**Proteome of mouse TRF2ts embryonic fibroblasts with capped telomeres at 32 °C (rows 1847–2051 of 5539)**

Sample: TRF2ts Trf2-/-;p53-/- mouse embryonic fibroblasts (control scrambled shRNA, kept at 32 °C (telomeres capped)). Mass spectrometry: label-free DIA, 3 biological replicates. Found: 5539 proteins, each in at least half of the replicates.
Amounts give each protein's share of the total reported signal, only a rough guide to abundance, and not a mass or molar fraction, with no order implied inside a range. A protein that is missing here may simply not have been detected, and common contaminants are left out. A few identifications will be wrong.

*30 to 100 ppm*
- Aarsd1
- Abt1
- Agps
- Ahcyl1
- Akr1b8
- Akt1s1
- Anxa11
- Ap3b1
- Ap3s1
- Apoo
- Arhgap1
- Arhgef1
- Atrx
- Baz2a
- Bcl2l1
- Bid
- Bod1l
- Capns1
- Ccdc6
- Cd2ap
- Cdk11b
- Cep55
- Cers2
- Chd1
- Ckap2
- Copz1
- Coq7
- Crlf3
- Ctbp1
- Ctps2
- Ctsd
- Czib
- Dck
- Dctn3
- Dcun1d1
- Ddah2
- Ddx10
- Ddx6
- Dido1
- Dlg1
- Dmap1
- Dnajb11
- Drap1
- Dus3l
- Egfr
- Eif2ak2
- Eif3f
- Elac2
- Emc10
- Epb41l1
- Eral1
- Ero1a
- Erp29
- Ethe1
- Exosc4
- Fads2
- Fam107b
- Fam98a
- Fbxo30
- Fbxo38
- Fkbp11
- Fxr2
- Gaa
- Gatad2b
- Gcat
- Glg1
- Glrx5
- Gmds
- Gsta4
- Gstm1
- Gtf2b
- Gtf2i
- Gulp1
- Hdac6
- Hddc2
- Hgh1
- Hspa14
- Hspb8
- Ift140
- Igbp1
- Igf2r
- Isg20l2
- Itga6
- Kcmf1
- Kif4
- Kmt2d
- Larp7
- Lclat1
- Lims1
- Lyrm4
- Lzic
- Map4k4
- Mavs
- Med25
- Mepce
- Mfge8
- Mogs
- Morf4l1
- Mphosph6
- Mrm3
- Mrpl15
- Mrpl28
- Mrpl43
- Mrps10
- Myo1b
- Nab2
- Napa
- Ndufb11
- Ndufc2
- Ndufs1
- Ndufv2
- Necap1
- Nsmce2
- Nufip1
- Nufip2
- Nup107
- Nup54
- Nvl
- Nxt2/Nxt1
- Otud6b
- Pafah1b1
- Pcdhga4
- Pck2
- Pde12
- Pepd
- Pgm1
- Phldb1
- Pi4k2b
- Pih1d1
- Pnpt1
- Poglut2
- Ppm1b
- Ppp1r7
- Ppp1r9b
- Prkaca
- Prmt1
- Prpsap1
- Psmb4
- Psmd12
- Purb
- Pus7
- Q9D7E4 UPF0449 protein C19orf25 homolog
- Rab5b
- Rabgap1
- Rap1gds1
- Rbfox2
- Rexo4
- Rida
- Rnf2
- Rpf1
- Rps19bp1
- Rrm1
- S100a10
- S1pr1
- Scamp3
- Scfd1
- Sdad1
- Sec16a
- Sinhcaf
- Slu7
- Snrnp40
- Snx27
- Snx4
- Snx6
- Spart
- Specc1
- Src
- Srp14
- Srpk1
- Srxn1
- Stam
- Stoml2
- Strn4
- Sumf1
- Szrd1
- Tax1bp3
- Tial1
- Timm8a1
- Tmem120a
- Tomm22
- Tomm40
- Tpx2
- Trappc3
- Trim47
- Trip13
- Trip6
- Trmt2a
- Trmt61a
- Tsn
- Txndc9
- Uba3
- Ufm1
- Ugp2
- Uqcrh
- Usp7
- Vdac3
- Vps4a
- Wars1
- Washc1
- Wasl
- Wrnip1
- Yme1l1
- Ythdf1
- Zc3hc1
- Znhit6